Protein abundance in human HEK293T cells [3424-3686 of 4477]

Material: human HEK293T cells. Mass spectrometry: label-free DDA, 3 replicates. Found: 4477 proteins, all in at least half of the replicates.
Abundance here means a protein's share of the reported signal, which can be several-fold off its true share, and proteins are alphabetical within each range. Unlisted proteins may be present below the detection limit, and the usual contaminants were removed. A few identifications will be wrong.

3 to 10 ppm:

  ABHD6
  ABRAXAS2
  ACSL1
  ADD2
  ADD3
  ADO
  AKAP8
  ALDH16A1
  ALG1
  AMD1
  ANAPC5
  ANLN
  APBB1
  APOE
  APPL1
  ARAF
  ARMC10
  ARMC8
  ARMH3
  ASF1B
  ATAD2
  ATG101
  ATL2
  ATP6V0A2
  ATXN2
  AURKA
  AVL9
  BAIAP2
  BAIAP2L1
  BCKDK
  BET1
  BOLA1
  BPGM
  BRAF
  C1GALT1C1
  C1orf122
  C8orf82
  CALD1
  CC2D1B
  CCDC97
  CCNA2
  CCNK
  CD320
  CD81
  CDC7
  CDK18
  CENPB
  CENPP
  CHURC1
  CLIP1
  CNPY3
  COA6
  COMMD5
  COMMD7
  CPPED1
  CPSF4
  CUEDC2
  CUL4A
  CUSTOS
  DCAF8
  DCP1A
  DFFB
  DGUOK
  DHODH
  DLG1
  EARS2
  EDC3
  ELP5
  EPN2
  EPS15
  FAM114A2
  FDX1
  FEM1B
  FNDC3A
  FOXRED2
  GCC2
  GEMIN8
  GET1
  GHDC
  GID4
  GOLGA3
  GPRASP2
  GPX4
  GRIPAP1
  HIF1AN
  HIP1R
  HIRA
  HLCS
  HOOK1
  IFRD2
  INPP4A
  INTS1
  INTS5
  IQGAP2
  ISCU
  KHK
  KIF23
  KIF7
  KNSTRN
  KRT8
  L3MBTL2
  LAMTOR5
  LDLRAP1
  LEMD3
  LENG1
  LLPH
  LSG1
  MAP3K20
  MAPK10
  MARK2
  MARVELD1
  MAU2
  MCUR1
  MDP1
  MECP2
  MECR
  MED16
  METTL14
  METTL9
  MICALL1
  MIEF1
  MLF2
  MMADHC
  MOB3A
  MRPL33
  MRPS21
  MRPS6
  MT-ND2
  MTMR6
  MTX3
  MYL6B
  NCS1
  NDUFA7
  NDUFAF7
  NFYC
  NGRN
  NIBAN2
  NME2P1
  NME6
  NR2C2AP
  NUBPL
  NUDT4
  NUP62
  OPA3
  P4HA2
  PDIA5
  PDZD11
  PEX16
  PFKFB2
  PHF2
  PHKG2
  PIAS1
  PIGS
  PLSCR1
  POLE4
  POLR1F
  PON2
  PPFIA1
  PPFIBP1
  PPM1A
  PPP2R5C
  PPP6R1
  PREPL
  PRKAA2
  PRKD2
  PRPF39
  PSMC3IP
  PTBP3
  PTCD2
  PTDSS2
  PTK2
  PUDP
  RAB11FIP1
  RAB31
  RAB34
  RABL2A
  RBM6
  REEP6
  RELCH
  RETREG3
  RFLNB
  RGS10
  RHOT1
  RIPK1
  RMDN3
  RMI2
  RMND1
  RNF185
  RPAP1
  RTL8C
  S100A11
  SAMD4B
  SAP30
  SARM1
  SCAMP4
  SCML2
  SEC11C
  SEPTIN6
  SFT2D3
  SHTN1
  SIRT3
  SKA1
  SLC25A30
  SLC25A33
  SLC26A2
  SLC38A1
  SMAD5
  SMARCA1
  SMG8
  SMIM12
  SNCB
  SNX4
  SPC24
  SPECC1L
  SPEN
  SPTLC2
  SRGAP2
  SRPK2
  SRSF4
  SRXN1
  STARD7
  STEAP3
  STX10
  STX7
  STXBP4
  SUGP1
  SULT1A1
  TANGO6
  TBC1D23
  TFCP2
  THADA
  THEM4
  TIMM10B
  TMEM126B
  TOR1AIP2
  TPM1
  TRAPPC6B
  TRIM26
  TSC2
  TSPAN6
  TTC38
  TTC5
  UBE2J1
  UBR4
  ULK3
  UQCR10
  USE1
  USP1
  USP24
  UXT
  VAMP8
  VPS26C
  VTI1A
  WDR83
  YEATS2
  YIPF3
  YTHDF3
  ZCCHC9
  ZNF428
  ZNF512
  ZNF593
  ZNF787
  ZWINT